Small molecules identified in blood plasma of healthy adults from a human twin cohort

Blood plasma was collected from healthy adult participants in a twin cohort that also includes people with non-alcoholic fatty liver disease and cirrhosis. Small molecules were extracted and analysed by liquid chromatography with tandem mass spectrometry, and compounds were named by matching their fragment spectra to reference libraries.

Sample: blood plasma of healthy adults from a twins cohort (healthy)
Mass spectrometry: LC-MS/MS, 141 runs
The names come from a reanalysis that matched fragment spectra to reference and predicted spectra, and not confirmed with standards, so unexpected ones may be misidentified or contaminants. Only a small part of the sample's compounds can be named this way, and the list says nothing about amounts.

Tyrosine: identified in 129 of 141 runs; Phenylacetylglutamine: identified in 101 of 141 runs; Phenylalanyl-tryptophan: identified in 98 of 141 runs; Glycoursodeoxycholic acid: identified in 47 of 141 runs; Phenylalanine: identified in 22 of 141 runs; Indolelactic acid: identified in 14 of 141 runs; Methionine: identified in 12 of 141 runs; Glycerophosphocholine: identified in 8 of 141 runs.

Aromatic amino acids and their metabolites recur here: tyrosine and phenylalanine, along with indolelactic acid from tryptophan and phenylacetylglutamine, which forms after gut bacteria convert phenylalanine. Glycoursodeoxycholic acid is a conjugated bile acid.